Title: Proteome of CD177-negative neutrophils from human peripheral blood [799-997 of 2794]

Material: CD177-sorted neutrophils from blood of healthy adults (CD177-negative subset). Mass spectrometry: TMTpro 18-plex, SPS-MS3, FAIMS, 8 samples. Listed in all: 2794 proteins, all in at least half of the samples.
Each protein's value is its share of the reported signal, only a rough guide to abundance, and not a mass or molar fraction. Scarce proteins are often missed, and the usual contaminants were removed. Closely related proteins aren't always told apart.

  DNAJC9 (DnaJ homolog subfamily C member 9) [Q8WXX5]  310 ppm
  SUB1 (Activated RNA polymerase II transcriptional coactivator p15) [P53999]  310 ppm
  RAB21 (Ras-related protein Rab-21) [Q9UL25]  310 ppm
  MCTS1 (Malignant T-cell-amplified sequence 1) [Q9ULC4]  310 ppm
  TPT1 (Translationally-controlled tumor protein) [P13693]  310 ppm
  PRPF19 (Pre-mRNA-processing factor 19) [Q9UMS4]  310 ppm
  RAB18 (Ras-related protein Rab-18) [Q9NP72]  310 ppm
  RPS24 (Small ribosomal subunit protein eS24) [P62847]  310 ppm
  MON1B (Vacuolar fusion protein MON1 homolog B) [Q7L1V2]  310 ppm
  TXN (Thioredoxin) [P10599]  310 ppm
  SUPT6H (Transcription elongation factor SPT6) [Q7KZ85]  310 ppm
  HSD17B12 (Very-long-chain 3-oxoacyl-CoA reductase) [Q53GQ0]  310 ppm
  P2RY13 (P2Y purinoceptor 13) [Q9BPV8]  310 ppm
  RAP1B (Ras-related protein Rap-1b) [P61224]  300 ppm
  PRKACA (cAMP-dependent protein kinase catalytic subunit alpha) [P17612]  300 ppm
  NUP107 (Nuclear pore complex protein Nup107) [P57740]  300 ppm
  RTN4 (Reticulon-4) [Q9NQC3]  300 ppm
  PARVG (Gamma-parvin) [Q9HBI0]  300 ppm
  FKBP3 (Peptidyl-prolyl cis-trans isomerase FKBP3) [Q00688]  300 ppm
  SEPTIN9 (Septin-9) [Q9UHD8]  300 ppm
  DPP7 (Dipeptidyl peptidase 2) [Q9UHL4]  300 ppm
  SYNJ1 (Synaptojanin-1) [O43426]  300 ppm
  PKN1 (Serine/threonine-protein kinase N1) [Q16512]  300 ppm
  GBP2 (Guanylate-binding protein 2) [P32456]  300 ppm
  RPS4X (Small ribosomal subunit protein eS4, X isoform) [P62701]  300 ppm
  CYB5R3 (NADH-cytochrome b5 reductase 3) [P00387]  300 ppm
  GHITM (Growth hormone-inducible transmembrane protein) [Q9H3K2]  300 ppm
  BLVRB (Flavin reductase (NADPH)) [P30043]  300 ppm
  NCBP1 (Nuclear cap-binding protein subunit 1) [Q09161]  300 ppm
  HMGCL (Hydroxymethylglutaryl-CoA lyase, mitochondrial) [P35914]  300 ppm
  ARFGEF1 (Brefeldin A-inhibited guanine nucleotide-exchange protein 1) [Q9Y6D6]  300 ppm
  DNPEP (Aspartyl aminopeptidase) [Q9ULA0]  300 ppm
  TCIRG1 (V-type proton ATPase 116 kDa subunit a 3) [Q13488]  300 ppm
  CTBP1 (C-terminal-binding protein 1) [Q13363]  300 ppm
  RPL19 (Large ribosomal subunit protein eL19) [P84098]  300 ppm
  EIF2B1 (Translation initiation factor eIF2B subunit alpha) [Q14232]  300 ppm
  PTPN23 (Tyrosine-protein phosphatase non-receptor type 23) [Q9H3S7]  300 ppm
  MAT2A (S-adenosylmethionine synthase isoform type-2) [P31153]  290 ppm
  PDXK (Pyridoxal kinase) [O00764]  290 ppm
  ESYT1 (Extended synaptotagmin-1) [Q9BSJ8]  290 ppm
  GSTM1 (Glutathione S-transferase Mu 1) [P09488]  290 ppm
  ATP5PB (ATP synthase peripheral stalk subunit b, mitochondrial) [P24539]  290 ppm
  ALDH2 (Aldehyde dehydrogenase, mitochondrial) [P05091]  290 ppm
  RTN3 (Reticulon-3) [O95197]  290 ppm
  CKAP4 (Cytoskeleton-associated protein 4) [Q07065]  290 ppm
  SMARCA5 (SWI/SNF-related matrix-associated actin-dependent regulator of chromatin subfamily A member 5) [O60264]  290 ppm
  TPP1 (Tripeptidyl-peptidase 1) [O14773]  290 ppm
  BICD2 (Protein bicaudal D homolog 2) [Q8TD16]  290 ppm
  AK3 (GTP:AMP phosphotransferase AK3, mitochondrial) [Q9UIJ7]  290 ppm
  TUBB (Tubulin beta chain) [P07437]  290 ppm
  NFKB1 (Nuclear factor NF-kappa-B p105 subunit) [P19838]  290 ppm
  RPA3 (Replication protein A 14 kDa subunit) [P35244]  290 ppm
  STK10 (Serine/threonine-protein kinase 10) [O94804]  290 ppm
  APEX1 (DNA repair nuclease/redox regulator APEX1) [P27695]  290 ppm
  ADAR (Double-stranded RNA-specific adenosine deaminase) [P55265]  290 ppm
  VPS8 (Vacuolar protein sorting-associated protein 8 homolog) [Q8N3P4]  290 ppm
  ADA (Adenosine deaminase) [P00813]  290 ppm
  FNBP1 (Formin-binding protein 1) [Q96RU3]  290 ppm
  COPS4 (COP9 signalosome complex subunit 4) [Q9BT78]  280 ppm
  SNX6 (Sorting nexin-6) [Q9UNH7]  280 ppm
  SORD (Sorbitol dehydrogenase) [Q00796]  280 ppm
  CAMK2G (Calcium/calmodulin-dependent protein kinase type II subunit gamma) [Q13555]  280 ppm
  RUVBL1 (RuvB-like 1) [Q9Y265]  280 ppm
  LANCL1 (Glutathione S-transferase LANCL1) [O43813]  280 ppm
  ANO10 (Anoctamin-10) [Q9NW15]  280 ppm
  LBR (Delta(14)-sterol reductase LBR) [Q14739]  280 ppm
  WDFY1 (WD repeat and FYVE domain-containing protein 1) [Q8IWB7]  280 ppm
  RANGAP1 (Ran GTPase-activating protein 1) [P46060]  280 ppm
  CD37 (Leukocyte antigen CD37) [P11049]  280 ppm
  LARS1 (Leucine--tRNA ligase, cytoplasmic) [Q9P2J5]  280 ppm
  AMPD2 (AMP deaminase 2) [Q01433]  280 ppm
  AGPS (Alkyldihydroxyacetonephosphate synthase, peroxisomal) [O00116]  280 ppm
  HCK (Tyrosine-protein kinase HCK) [P08631]  280 ppm
  SSBP1 (Single-stranded DNA-binding protein, mitochondrial) [Q04837]  280 ppm
  MAPKAPK3 (MAP kinase-activated protein kinase 3) [Q16644]  280 ppm
  GNAS (Guanine nucleotide-binding protein G(s) subunit alpha isoforms XLas) [Q5JWF2]  280 ppm
  NUMA1 (Nuclear mitotic apparatus protein 1) [Q14980]  280 ppm
  PPCS (Phosphopantothenate--cysteine ligase) [Q9HAB8]  280 ppm
  ATM (Serine-protein kinase ATM) [Q13315]  280 ppm
  HBA1 (Hemoglobin subunit alpha) [P69905]  280 ppm
  WASHC4 (WASH complex subunit 4) [Q2M389]  280 ppm
  CTSC (Dipeptidyl peptidase 1) [P53634]  280 ppm
  PEBP1 (Phosphatidylethanolamine-binding protein 1) [P30086]  280 ppm
  SERPINC1 (Antithrombin-III) [P01008]  280 ppm
  PRKAR2A (cAMP-dependent protein kinase type II-alpha regulatory subunit) [P13861]  280 ppm
  PSMD1 (26S proteasome non-ATPase regulatory subunit 1) [Q99460]  280 ppm
  EIF3E (Eukaryotic translation initiation factor 3 subunit E) [P60228]  270 ppm
  PRPF40A (Pre-mRNA-processing factor 40 homolog A) [O75400]  270 ppm
  LPCAT2 (Lysophosphatidylcholine acyltransferase 2) [Q7L5N7]  270 ppm
  CELF2 (CUGBP Elav-like family member 2) [O95319]  270 ppm
  EIF3K (Eukaryotic translation initiation factor 3 subunit K) [Q9UBQ5]  270 ppm
  CDK5RAP3 (CDK5 regulatory subunit-associated protein 3) [Q96JB5]  270 ppm
  RPN2 (Dolichyl-diphosphooligosaccharide--protein glycosyltransferase subunit 2) [P04844]  270 ppm
  NONO (Non-POU domain-containing octamer-binding protein) [Q15233]  270 ppm
  PGLS (6-phosphogluconolactonase) [O95336]  270 ppm
  FBP1 (Fructose-1,6-bisphosphatase 1) [P09467]  270 ppm
  DDX17 (Probable ATP-dependent RNA helicase DDX17) [Q92841]  270 ppm
  SNX5 (Sorting nexin-5) [Q9Y5X3]  270 ppm
  ATP2A2 (Sarcoplasmic/endoplasmic reticulum calcium ATPase 2) [P16615]  270 ppm
  UBASH3B (Ubiquitin-associated and SH3 domain-containing protein B) [Q8TF42]  270 ppm
  SRP54 (Signal recognition particle subunit SRP54) [P61011]  270 ppm
  ERLIN2 (Erlin-2) [O94905]  270 ppm
  NDUFA4 (Cytochrome c oxidase subunit NDUFA4) [O00483]  270 ppm
  TBK1 (Serine/threonine-protein kinase TBK1) [Q9UHD2]  270 ppm
  GPD2 (Glycerol-3-phosphate dehydrogenase, mitochondrial) [P43304]  270 ppm
  ATP11A (Phospholipid-transporting ATPase IH) [P98196]  270 ppm
  RBM25 (RNA-binding protein 25) [P49756]  270 ppm
  CREB1 (Cyclic AMP-responsive element-binding protein 1) [P16220]  270 ppm
  ARHGAP27 (Rho GTPase-activating protein 27) [Q6ZUM4]  270 ppm
  GIT2 (ARF GTPase-activating protein GIT2) [Q14161]  270 ppm
  CTSH (Pro-cathepsin H) [P09668]  270 ppm
  FLOT2 (Flotillin-2) [Q14254]  270 ppm
  RAB3GAP1 (Rab3 GTPase-activating protein catalytic subunit) [Q15042]  270 ppm
  NNT (NAD(P) transhydrogenase, mitochondrial) [Q13423]  270 ppm
  RPS6KA1 (Ribosomal protein S6 kinase alpha-1) [Q15418]  270 ppm
  OTUB1 (Ubiquitin thioesterase OTUB1) [Q96FW1]  270 ppm
  RAB2A (Ras-related protein Rab-2A) [P61019]  270 ppm
  EPS15 (Epidermal growth factor receptor substrate 15) [P42566]  270 ppm
  TSTD1 (Thiosulfate:glutathione sulfurtransferase) [Q8NFU3]  270 ppm
  RPL11 (Large ribosomal subunit protein uL5) [P62913]  260 ppm
  LRRC59 (Leucine-rich repeat-containing protein 59) [Q96AG4]  260 ppm
  FNTA (Protein farnesyltransferase/geranylgeranyltransferase type-1 subunit alpha) [P49354]  260 ppm
  MGLL (Monoglyceride lipase) [Q99685]  260 ppm
  PTGES3 (Prostaglandin E synthase 3) [Q15185]  260 ppm
  RAB6A (Ras-related protein Rab-6A) [P20340]  260 ppm
  PTTG1IP (Pituitary tumor-transforming gene 1 protein-interacting protein) [P53801]  260 ppm
  UBE2M (NEDD8-conjugating enzyme Ubc12) [P61081]  260 ppm
  NRDC (Nardilysin) [O43847]  260 ppm
  MAP2K3 (Dual specificity mitogen-activated protein kinase kinase 3) [P46734]  260 ppm
  COX4I1 (Cytochrome c oxidase subunit 4 isoform 1, mitochondrial) [P13073]  260 ppm
  DDX3X (ATP-dependent RNA helicase DDX3X) [O00571]  260 ppm
  HERC4 (Probable E3 ubiquitin-protein ligase HERC4) [Q5GLZ8]  260 ppm
  FOLR3 (Folate receptor gamma) [P41439]  260 ppm
  RPL5 (Large ribosomal subunit protein uL18) [P46777]  260 ppm
  CD44 (CD44 antigen) [P16070]  260 ppm
  ANP32B (Acidic leucine-rich nuclear phosphoprotein 32 family member B) [Q92688]  260 ppm
  LRRC57 (Leucine-rich repeat-containing protein 57) [Q8N9N7]  260 ppm
  FN3KRP (Ketosamine-3-kinase) [Q9HA64]  260 ppm
  ABCF1 (ATP-binding cassette sub-family F member 1) [Q8NE71]  260 ppm
  RPL10A (Large ribosomal subunit protein uL1) [P62906]  260 ppm
  SLC44A2 (Choline transporter-like protein 2) [Q8IWA5]  260 ppm
  EPX (Eosinophil peroxidase) [P11678]  260 ppm
  ARHGEF18 (Rho guanine nucleotide exchange factor 18) [Q6ZSZ5]  260 ppm
  VPS29 (Vacuolar protein sorting-associated protein 29) [Q9UBQ0]  260 ppm
  CYBA (Cytochrome b-245 light chain) [P13498]  260 ppm
  RPS10 (Small ribosomal subunit protein eS10) [P46783]  260 ppm
  HCFC1 (Host cell factor 1) [P51610]  260 ppm
  KHDRBS1 (KH domain-containing, RNA-binding, signal transduction-associated protein 1) [Q07666]  260 ppm
  MAP3K5 (Mitogen-activated protein kinase kinase kinase 5) [Q99683]  260 ppm
  WAS (Actin nucleation-promoting factor WAS) [P42768]  260 ppm
  HIP1 (Huntingtin-interacting protein 1) [O00291]  250 ppm
  COPG2 (Coatomer subunit gamma-2) [Q9UBF2]  250 ppm
  ARHGAP1 (Rho GTPase-activating protein 1) [Q07960]  250 ppm
  GPX1 (Glutathione peroxidase 1) [P07203]  250 ppm
  DAD1 (Dolichyl-diphosphooligosaccharide--protein glycosyltransferase subunit DAD1) [P61803]  250 ppm
  TRIM25 (E3 ubiquitin/ISG15 ligase TRIM25) [Q14258]  250 ppm
  LNPK (Endoplasmic reticulum junction formation protein lunapark) [Q9C0E8]  250 ppm
  PPA1 (Inorganic pyrophosphatase) [Q15181]  250 ppm
  ATP6V0A1 (V-type proton ATPase 116 kDa subunit a 1) [Q93050]  250 ppm
  VRK1 (Serine/threonine-protein kinase VRK1) [Q99986]  250 ppm
  DBI (Acyl-CoA-binding protein) [P07108]  250 ppm
  HEATR5B (HEAT repeat-containing protein 5B) [Q9P2D3]  250 ppm
  IPO5 (Importin-5) [O00410]  250 ppm
  GNPDA1 (Glucosamine-6-phosphate deaminase 1) [P46926]  250 ppm
  PSMB6 (Proteasome subunit beta type-6) [P28072]  250 ppm
  SRP9 (Signal recognition particle 9 kDa protein) [P49458]  250 ppm
  NLRX1 (NLR family member X1) [Q86UT6]  250 ppm
  SEC63 (Translocation protein SEC63 homolog) [Q9UGP8]  250 ppm
  AIMP2 (Aminoacyl tRNA synthase complex-interacting multifunctional protein 2) [Q13155]  250 ppm
  ATP6V1D (V-type proton ATPase subunit D) [Q9Y5K8]  250 ppm
  TAP1 (Antigen peptide transporter 1) [Q03518]  250 ppm
  UBE2V1 (Ubiquitin-conjugating enzyme E2 variant 1) [Q13404]  250 ppm
  PSAT1 (Phosphoserine aminotransferase) [Q9Y617]  240 ppm
  VSIR (V-type immunoglobulin domain-containing suppressor of T-cell activation) [Q9H7M9]  240 ppm
  COX7C (Cytochrome c oxidase subunit 7C, mitochondrial) [P15954]  240 ppm
  ADSL (Adenylosuccinate lyase) [P30566]  240 ppm
  SNX27 (Sorting nexin-27) [Q96L92]  240 ppm
  NBAS (NBAS subunit of NRZ tethering complex) [A2RRP1]  240 ppm
  SNX1 (Sorting nexin-1) [Q13596]  240 ppm
  SF3B2 (Splicing factor 3B subunit 2) [Q13435]  240 ppm
  PSTPIP1 (Proline-serine-threonine phosphatase-interacting protein 1) [O43586]  240 ppm
  HVCN1 (Voltage-gated hydrogen channel 1) [Q96D96]  240 ppm
  UQCRB (Cytochrome b-c1 complex subunit 7) [P14927]  240 ppm
  NUDT21 (Cleavage and polyadenylation specificity factor subunit 5) [O43809]  240 ppm
  TBL1XR1 (F-box-like/WD repeat-containing protein TBL1XR1) [Q9BZK7]  240 ppm
  STAG2 (Cohesin subunit SA-2) [Q8N3U4]  240 ppm
  DDX1 (ATP-dependent RNA helicase DDX1) [Q92499]  240 ppm
  GNB1 (Guanine nucleotide-binding protein G(I)/G(S)/G(T) subunit beta-1) [P62873]  240 ppm
  PGP (Glycerol-3-phosphate phosphatase) [A6NDG6]  240 ppm
  VPS53 (Vacuolar protein sorting-associated protein 53 homolog) [Q5VIR6]  240 ppm
  LSM6 (U6 snRNA-associated Sm-like protein LSm6) [P62312]  240 ppm
  HYOU1 (Hypoxia up-regulated protein 1) [Q9Y4L1]  240 ppm
  FABP5 (Fatty acid-binding protein 5) [Q01469]  240 ppm
  GAK (Cyclin-G-associated kinase) [O14976]  240 ppm
  NADK (NAD kinase) [O95544]  240 ppm
  STX7 (Syntaxin-7) [O15400]  240 ppm
  AP3M1 (AP-3 complex subunit mu-1) [Q9Y2T2]  240 ppm
  HSDL2 (Hydroxysteroid dehydrogenase-like protein 2) [Q6YN16]  240 ppm
  MGAT1 (Alpha-1,3-mannosyl-glycoprotein 2-beta-N-acetylglucosaminyltransferase) [P26572]  240 ppm